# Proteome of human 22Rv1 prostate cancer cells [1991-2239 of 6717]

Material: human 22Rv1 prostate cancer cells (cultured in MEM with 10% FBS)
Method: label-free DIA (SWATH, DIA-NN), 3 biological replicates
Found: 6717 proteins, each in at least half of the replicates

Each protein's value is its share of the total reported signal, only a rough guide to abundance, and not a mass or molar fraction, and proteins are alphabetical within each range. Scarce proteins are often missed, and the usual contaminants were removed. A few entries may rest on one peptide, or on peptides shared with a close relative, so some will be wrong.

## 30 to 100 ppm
AASDHPPT L-aminoadipate-semialdehyde dehydrogenase-phosphopantetheinyl transferase
ABHD17B Alpha/beta hydrolase domain-containing protein 17B
ACIN1 Apoptotic chromatin condensation inducer in the nucleus
ADPRS ADP-ribosylhydrolase ARH3
AKAP9 A-kinase anchor protein 9
AKT2 RAC-beta serine/threonine-protein kinase
ALDH16A1 Aldehyde dehydrogenase family 16 member A1
AP2A2 AP-2 complex subunit alpha-2
AP2S1 AP-2 complex subunit sigma
AP3S1 AP-3 complex subunit sigma-1
ARSA Arylsulfatase A
ATAD3B ATPase family AAA domain-containing protein 3B
ATG7 Ubiquitin-like modifier-activating enzyme ATG7
B2M Beta-2-microglobulin
BCL2L11 Bcl-2-like protein 11
BCL2L13 Bcl-2-like protein 13
BDH2 Dehydrogenase/reductase SDR family member 6
BPHL Serine hydrolase BPHL
BUD23 18S rRNA (guanine-N(7))-methyltransferase
C11orf54 Ester hydrolase C11orf54
C1D Nuclear nucleic acid-binding protein C1D
CAMSAP2 Calmodulin-regulated spectrin-associated protein 2
CBR4 3-oxoacyl-[acyl-carrier-protein] reductase
CBX5 Chromobox protein homolog 5
CCDC12 Coiled-coil domain-containing protein 12
CCDC6 Coiled-coil domain-containing protein 6
CDK5RAP3 CDK5 regulatory subunit-associated protein 3
CHAMP1 Chromosome alignment-maintaining phosphoprotein 1
CHLSN Protein cholesin
CHTOP Chromatin target of PRMT1 protein
CKS1B Cyclin-dependent kinases regulatory subunit 1
CLASP1 CLIP-associating protein 1
CLINT1 Clathrin interactor 1
CLIP1 CAP-Gly domain-containing linker protein 1
CLSTN1 Calsyntenin-1
CMAS N-acylneuraminate cytidylyltransferase
CNPY3 Protein canopy homolog 3
COA6 Cytochrome c oxidase assembly factor 6 homolog
COG5 Conserved oligomeric Golgi complex subunit 5
COX6B1 Cytochrome c oxidase subunit 6B1
COX7C Cytochrome c oxidase subunit 7C, mitochondrial
CRYZ Quinone oxidoreductase
CSTF3 Cleavage stimulation factor subunit 3
CTAG2 Cancer/testis antigen 2
CUL2 Cullin-2
DBI Acyl-CoA-binding protein
DBN1 Drebrin
DCUN1D1 DCN1-like protein 1
DCUN1D5 DCN1-like protein 5
DDI2 Protein DDI1 homolog 2
DDX39A ATP-dependent RNA helicase DDX39A
DDX47 Probable ATP-dependent RNA helicase DDX47
DDX54 ATP-dependent RNA helicase DDX54
DNAJC10 DnaJ homolog subfamily C member 10
DNAJC7 DnaJ homolog subfamily C member 7
DNMT1 DNA (cytosine-5)-methyltransferase 1
DPCD Protein DPCD
DR1 Protein Dr1
DRG2 Developmentally-regulated GTP-binding protein 2
DTNBP1 Dysbindin
EI24 Etoposide-induced protein 2.4 homolog
EIF2B3 Translation initiation factor eIF2B subunit gamma
ELP2 Elongator complex protein 2
EMG1 Ribosomal RNA small subunit methyltransferase NEP1
EML2 Echinoderm microtubule-associated protein-like 2
ETFDH Electron transfer flavoprotein-ubiquinone oxidoreductase, mitochondrial
EXOSC2 Exosome complex component RRP4
EXOSC4 Exosome complex component RRP41
EXOSC6 Exosome complex component MTR3
EXOSC8 Exosome complex component RRP43
F11R Junctional adhesion molecule A
FAM136A Protein FAM136A
FDXR NADPH:adrenodoxin oxidoreductase, mitochondrial
FKBP8 Peptidyl-prolyl cis-trans isomerase FKBP8
FKBP9 Peptidyl-prolyl cis-trans isomerase FKBP9
FLAD1 FAD synthase
FNTA Protein farnesyltransferase/geranylgeranyltransferase type-1 subunit alpha
FTO Alpha-ketoglutarate-dependent dioxygenase FTO
FUCA1 Tissue alpha-L-fucosidase
GABPA GA-binding protein alpha chain
GBF1 Golgi-specific brefeldin A-resistance guanine nucleotide exchange factor 1
GCHFR GTP cyclohydrolase 1 feedback regulatory protein
GLG1 Golgi apparatus protein 1
GM2A Ganglioside GM2 activator
GMDS GDP-mannose 4,6 dehydratase
GNA13 Guanine nucleotide-binding protein subunit alpha-13
GNPNAT1 Glucosamine 6-phosphate N-acetyltransferase
GPD2 Glycerol-3-phosphate dehydrogenase, mitochondrial
GRB2 Growth factor receptor-bound protein 2
GSK3B Glycogen synthase kinase-3 beta
GSTP1 Glutathione S-transferase P
GTF2A2 Transcription initiation factor IIA subunit 2
GTF3C1 General transcription factor 3C polypeptide 1
GTF3C3 General transcription factor 3C polypeptide 3
GTPBP10 GTP-binding protein 10
HCCS Holocytochrome c-type synthase
HDAC2 Histone deacetylase 2
HEXA Beta-hexosaminidase subunit alpha
HGH1 Protein HGH1 homolog
HINT3 Adenosine 5'-monophosphoramidase HINT3
HMCES Abasic site processing protein HMCES
HNRNPLL Heterogeneous nuclear ribonucleoprotein L-like
HPCAL1 Hippocalcin-like protein 1
IK Protein Red
ILVBL 2-hydroxyacyl-CoA lyase 2
INTS11 Integrator complex subunit 11
ISCU Iron-sulfur cluster assembly enzyme ISCU
KDELR2 ER lumen protein-retaining receptor 2
KIFBP KIF-binding protein
KLC1 Kinesin light chain 1
KPNA3 Importin subunit alpha-4
KPNA4 Importin subunit alpha-3
KPNA6 Importin subunit alpha-7
KTN1 Kinectin
LACTB Serine beta-lactamase-like protein LACTB, mitochondrial
LDHD Probable D-lactate dehydrogenase, mitochondrial
LEMD3 Inner nuclear membrane protein Man1
LEO1 RNA polymerase-associated protein LEO1
LIMA1 LIM domain and actin-binding protein 1
LUZP1 Leucine zipper protein 1
LYPLAL1 Lysophospholipase-like protein 1
MACROD1 ADP-ribose glycohydrolase MACROD1
MAIP1 m-AAA protease-interacting protein 1, mitochondrial
MAN1A1 Mannosyl-oligosaccharide 1,2-alpha-mannosidase IA
MAP2 Microtubule-associated protein 2
MAP7 Ensconsin
MAPK3 Mitogen-activated protein kinase 3
MARK1 Serine/threonine-protein kinase MARK1
MB Myoglobin
MCM10 Protein MCM10 homolog
MEMO1 Protein MEMO1
MEPCE 7SK snRNA methylphosphate capping enzyme
MIA3 Transport and Golgi organization protein 1 homolog
MMTAG2 Multiple myeloma tumor-associated protein 2
MRPL10 Large ribosomal subunit protein uL10m
MRPL12 Large ribosomal subunit protein bL12m
MRPL48 Large ribosomal subunit protein mL48
MRPL57 Large ribosomal subunit protein mL63
MRPS10 Small ribosomal subunit protein uS10m
MRPS31 Small ribosomal subunit protein mS31
MRPS33 Small ribosomal subunit protein mS33
MRRF Ribosome-recycling factor, mitochondrial
MRTO4 mRNA turnover protein 4 homolog
MSMO1 Methylsterol monooxygenase 1
MT-CO1 Cytochrome c oxidase subunit 1
MT-ND1 NADH-ubiquinone oxidoreductase chain 1
MVP Major vault protein
MYO1B Unconventional myosin-Ib
NACC1 Nucleus accumbens-associated protein 1
NAPG Gamma-soluble NSF attachment protein
NDRG1 Protein NDRG1
NDUFB3 NADH dehydrogenase [ubiquinone] 1 beta subcomplex subunit 3
NEDD4L E3 ubiquitin-protein ligase NEDD4-like
NEK9 Serine/threonine-protein kinase Nek9
NFS1 Cysteine desulfurase
NFU1 NFU1 iron-sulfur cluster scaffold homolog, mitochondrial
NUBP2 Cytosolic Fe-S cluster assembly factor NUBP2
NUDT6 Nucleoside diphosphate-linked moiety X motif 6
NUP153 Nuclear pore complex protein Nup153
NUP160 Nuclear pore complex protein Nup160
NUP54 Nucleoporin p54
OXA1L Mitochondrial inner membrane protein OXA1L
PABPN1 Polyadenylate-binding protein 2
PAF1 RNA polymerase II-associated factor 1 homolog
PAK4 Serine/threonine-protein kinase PAK 4
PARP9 Protein mono-ADP-ribosyltransferase PARP9
PBRM1 Protein polybromo-1
PDCD10 Programmed cell death protein 10
PDCL3 Phosducin-like protein 3
PDIA5 Protein disulfide-isomerase A5
PEF1 Peflin
PIGU GPI-anchor transamidase component PIGU
PITRM1 Presequence protease, mitochondrial
PLAA Phospholipase A-2-activating protein
PNN Pinin
POLR1D DNA-directed RNA polymerases I and III subunit RPAC2
POLR2A DNA-directed RNA polymerase II subunit RPB1
POLR2F DNA-directed RNA polymerases I, II, and III subunit RPABC2
PPP1R14B Protein phosphatase 1 regulatory subunit 14B
PPP6C Serine/threonine-protein phosphatase 6 catalytic subunit
PPP6R3 Serine/threonine-protein phosphatase 6 regulatory subunit 3
PRKAA1 5'-AMP-activated protein kinase catalytic subunit alpha-1
PRKAG1 5'-AMP-activated protein kinase subunit gamma-1
PRPF3 U4/U6 small nuclear ribonucleoprotein Prp3
PSMG1 Proteasome assembly chaperone 1
PSMG3 Proteasome assembly chaperone 3
PTDSS2 Phosphatidylserine synthase 2
PTK7 Inactive tyrosine-protein kinase 7
PUS1 Pseudouridylate synthase 1 homolog
RALYL RNA-binding Raly-like protein
RAMAC RNA guanine-N7 methyltransferase activating subunit
RBM10 RNA-binding protein 10
RBM42 RNA-binding protein 42
RERG Ras-related and estrogen-regulated growth inhibitor
RMDN3 Regulator of microtubule dynamics protein 3
RNF5 E3 ubiquitin-protein ligase RNF5
ROCK2 Rho-associated protein kinase 2
RPIA Ribose-5-phosphate isomerase
RPUSD3 Mitochondrial mRNA pseudouridine synthase RPUSD3
RRBP1 Ribosome-binding protein 1
RRM2 Ribonucleoside-diphosphate reductase subunit M2
RSU1 Ras suppressor protein 1
SAFB Scaffold attachment factor B1
SCAMP4 Secretory carrier-associated membrane protein 4
SCARB1 Scavenger receptor class B member 1
SCYL1 N-terminal kinase-like protein
SEC23IP SEC23-interacting protein
SEH1L Nucleoporin SEH1
SEPHS2 Selenide, water dikinase 2
SF3B6 Splicing factor 3B subunit 6
SKIC3 Superkiller complex protein 3
SLC12A9 Solute carrier family 12 member 9
SLC1A5 Neutral amino acid transporter B(0)
SLC25A24 Mitochondrial adenyl nucleotide antiporter SLC25A24
SLC7A1 High affinity cationic amino acid transporter 1
SLK STE20-like serine/threonine-protein kinase
SMARCB1 SWI/SNF-related matrix-associated actin-dependent regulator of chromatin subfamily B member 1
SON Protein SON
SSH3 Protein phosphatase Slingshot homolog 3
SSR3 Translocon-associated protein subunit gamma
ST3GAL1 CMP-N-acetylneuraminate-beta-galactosamide-alpha-2,3-sialyltransferase 1
STEAP1 STEAP1 protein
STEAP2 Metalloreductase STEAP2
STK39 STE20/SPS1-related proline-alanine-rich protein kinase
SUPT5H Transcription elongation factor SPT5
SYAP1 Synapse-associated protein 1
TBRG4 FAST kinase domain-containing protein 4
TERF2IP Telomeric repeat-binding factor 2-interacting protein 1
TLE3 Transducin-like enhancer protein 3
TMA16 Translation machinery-associated protein 16
TMEM11 Transmembrane protein 11, mitochondrial
TMEM214 Transmembrane protein 214
TMPRSS2 Transmembrane protease serine 2
TNKS1BP1 182 kDa tankyrase-1-binding protein
TRAPPC5 Trafficking protein particle complex subunit 5
TRIP13 Pachytene checkpoint protein 2 homolog
TRUB2 Pseudouridylate synthase TRUB2, mitochondrial
TWF2 Twinfilin-2
TXNDC9 Thioredoxin domain-containing protein 9
UAP1 UDP-N-acetylhexosamine pyrophosphorylase
UAP1L1 UDP-N-acetylhexosamine pyrophosphorylase-like protein 1
UBE2H Ubiquitin-conjugating enzyme E2 H
UQCC2 Ubiquinol-cytochrome c reductase complex assembly factor 2
USP10 Ubiquitin carboxyl-terminal hydrolase 10
USP9X Ubiquitin carboxyl-terminal hydrolase 9X
WDR18 WD repeat-containing protein 18
XPO5 Exportin-5
ZFAND1 AN1-type zinc finger protein 1
ZNF638 Zinc finger protein 638